Polar metabolites and phospholipids in serum of male C57BL/6J mice on normal drinking water after air exposure

Serum was taken from 8-week-old male C57BL/6J mice that drank plain water for two weeks, breathed filtered air for three hours, and were sampled a day later. These mice are the untreated reference for a study of how gut microbes shape the body's response to inhaled ozone. The extract was run on a polar liquid chromatography platform in negative ion mode.

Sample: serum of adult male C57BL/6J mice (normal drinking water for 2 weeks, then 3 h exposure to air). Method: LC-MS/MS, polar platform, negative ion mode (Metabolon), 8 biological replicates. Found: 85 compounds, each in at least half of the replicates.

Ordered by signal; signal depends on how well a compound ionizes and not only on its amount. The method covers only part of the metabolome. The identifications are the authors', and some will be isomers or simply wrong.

* Lactic acid
* Glucose
* Malic acid
* Taurine
* Threonic acid
* 2-Oxoglutaric acid
* Gulonic acid (tentative)
* 3-Hydroxybutyric acid
* Allantoin
* PC 16:0_18:2 (tentative)
* Malonic acid
* Erythronic acid (tentative)
* 3-Hydroxyisobutyric acid
* PC 18:0_18:2 (tentative)
* 3-Hydroxy-3-methylglutaric acid
* Orotic acid
* Fumaric acid
* myo-Inositol
* Ethylmalonic acid
* Ribonic acid
* Glyceric acid
* N-Acetylserine
* Glucuronic acid
* Asparagine
* PC 16:0_20:4 (tentative)
* N-Acetylglycine
* Pimelic acid
* Galactonic acid
* PC 18:1_18:2
* Aspartic acid
* N-Acetylalanine
* PI 18:0_20:4 (tentative)
* Mannose
* PC 16:0_18:1 (tentative)
* N-Acetylaspartic acid
* Glycerol 3-phosphate
* PC 18:0_20:4 (tentative)
* Glycerophosphoglycerol
* Glutaric acid
* 2-Oxoadipic acid
* Methylsuccinic acid
* SM 34:1;O2
* PE 18:0_20:4 (tentative)
* 3-Methylglutaconic acid
* PE 18:0_18:2 (tentative)
* Fructose
* Ribose
* 2-Hydroxyadipic acid
* Sphingosine 1-phosphate
* PI 16:0_18:2 (tentative)
* chiro-Inositol
* PG 16:0_18:1
* 2-Hydroxyphenylacetic acid
* 3-Hydroxy-2-ethylpropionic acid
* 2,3-Dihydroxyisovaleric acid
* 2-Isopropylmalic acid
* Orotidine
* Mevalonic acid
* PI 18:1_18:2
* Glycerophosphoethanolamine
* Phosphocholine
* PC 16:0_16:0 (tentative)
* Phosphocreatine
* SM 18:2;O2/16:0 or SM 18:1;O2/16:1 (tentative)
* PI 18:0_20:4
* Hypotaurine
* SM 18:1;O2/24:1 or SM 18:2;O2/24:0 (tentative)
* N-Glycolylneuraminic acid
* Gluconic acid — seen in 5 of 8
* Quinolinic acid
* Glycerophosphoinositol (tentative)
* Ribitol
* 2-Oxobutyric acid — seen in 5 of 8
* N-Acetylneuraminic acid
* 3-Methyladipic acid
* N-Carbamoylaspartic acid
* SM 18:1;O2/22:1 or SM 18:2;O2/22:0 or SM 16:1;O2/24:1 (tentative)
* Dimethylmalonic acid — seen in 7 of 8
* Guanidoacetic acid
* Allantoic acid
* UMP — seen in 7 of 8
* Sucrose — seen in 4 of 8
* Cer 18:1;O2/16:0 — seen in 5 of 8
* SM 18:1;O2/18:0 — seen in 6 of 8
* SM 18:1;O2/14:0 or SM 16:1;O2/16:0 (tentative) — seen in 4 of 8